Phosphosites in human ACHN renal carcinoma cells 24 h after ionizing radiation versus unirradiated cells (scrambled shRNA control)

ACHN is a human renal cell carcinoma line. Here the cells carry a non-targeting (scrambled) shRNA and serve as the control arm of a study on RICTOR, the defining subunit of mTORC2, a kinase complex that phosphorylates AKT and SGK1. Cells were either left unirradiated or collected 24 h after ionizing radiation. Phosphopeptides were enriched on TiO2 beads and quantified without labels.

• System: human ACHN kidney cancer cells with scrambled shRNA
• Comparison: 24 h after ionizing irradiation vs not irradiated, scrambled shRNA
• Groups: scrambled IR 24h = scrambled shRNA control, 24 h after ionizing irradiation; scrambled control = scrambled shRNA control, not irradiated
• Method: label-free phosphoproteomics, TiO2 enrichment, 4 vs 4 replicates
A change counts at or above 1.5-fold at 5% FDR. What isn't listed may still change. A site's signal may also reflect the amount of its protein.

Of 5902 phosphorylation sites compared, 13 were higher and 27 lower in “scrambled IR 24h” than in “scrambled control”.

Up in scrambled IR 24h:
• MPRIP S224 [Q6WCQ1]; 16×, 4/4 agree
• WNK1 S167 [Q9H4A3]; 11×, 4/4 agree
• ANKRD17 S2042 [O75179]; 3.9×, 4/4 agree
• TAGLN2 S163 [P37802]; 3.8×, 4/4 agree
• JPT2 S69 [Q9H910]; 3.5×, 3/3 agree
• NCDN S2 [Q9UBB6]; 3.1×, 4/4 agree
• CCDC82 S131 [Q8N4S0]; 2.9×, 4/4 agree
• SET S63 [Q01105]; 2.7×, 4/4 agree
• AHNAK2 S5036 [Q8IVF2]; 2.4×, 4/4 agree
• ANXA2 T3 [P07355]; 2.2×, 4/4 agree
• SYNGR2 S3 [O43760]; 2.2×, 4/4 agree
• BRCA1 S1524 [P38398]; 2.1×, 4/4 agree
• TBC1D5 S522 [Q92609]; 2.1×, 4/4 agree

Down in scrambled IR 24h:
• SRRM1 S391 [Q8IYB3]; 150×, 2/2 agree
• MATR3 S604 [P43243]; 50×, 3/3 agree
• BCLAF1 Y284 [Q9NYF8]; 48×, 2/2 agree
• PKP4 S273 [Q99569]; 31×, 2/2 agree
• PKP4 T283 [Q99569]; 31×, 2/2 agree
• AP3D1 T826 [O14617]; 31×, 2/2 agree
• WASHC4 S7 [Q2M389]; 19×, 2/2 agree
• BCLAF1 S287 [Q9NYF8]; 16×, 4/4 agree
• PRKCD S304 [Q05655]; 11×, 4/4 agree
• CDCA8 S219 [Q53HL2]; 6.4×, 4/4 agree
• REPS1 S272 [Q96D71]; 5.2×, 3/3 agree
• PPP1R12A T508 [O14974]; 5×, 2/2 agree
• ZZZ3 S89 [Q8IYH5]; 4.5×, 2/2 agree
• IRS2 S1174 [Q9Y4H2]; 4.4×, 4/4 agree
• PTPN13 S1229 [Q12923]; 4.4×, 4/4 agree
• RASAL2 S663 [Q9UJF2]; 4.2×, 3/3 agree
• PTPN13 S1232 [Q12923]; 4×, 4/4 agree
• IQGAP1 S1443 [P46940]; 4×, 4/4 agree
• NDRG1 T328 [Q92597]; 3.9×, 3/3 agree
• AKT1S1 T246 [Q96B36]; 3.6×, 4/4 agree
• AHNAK S135 [Q09666]; 3.2×, 4/4 agree
• NOP2 S58 [P46087]; 2.9×, 4/4 agree
• SVIL S238 [O95425]; 2.7×, 4/4 agree
• TMX1 S270 [Q9H3N1]; 2.7×, 3/3 agree
• ARHGAP35 S589 [Q9NRY4]; 2.6×, 4/4 agree
• H1-4 S2 [P10412]; 2.6×, 4/4 agree
• VAMP3 S44 [Q15836]; 2.4×, 4/4 agree

BRCA1 S1524, a site targeted by the DNA-damage kinases ATM and ATR, is higher after irradiation, as expected for a radiation response. Two readouts of the mTORC2–AKT/SGK axis fall: AKT1S1 (PRAS40) T246, an AKT site, and NDRG1 T328, an SGK1 site. The largest folds, such as SRRM1 S391 and MATR3 S604, belong to sites that are barely detected on one side, so their exact size is uncertain.